## Gallus gallus A0A8V1A741 Signal peptidase complex subunit 1

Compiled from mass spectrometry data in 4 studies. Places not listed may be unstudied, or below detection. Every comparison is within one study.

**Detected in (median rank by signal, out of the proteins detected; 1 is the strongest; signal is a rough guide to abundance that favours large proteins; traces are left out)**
liver — #860 of 5300 (1 study)
embryonic fibroblasts — #900 of 2300 (1 study)
DT40 cells — #2300 of 4100 (1 study)
brain — #3300 of 6300 (1 study)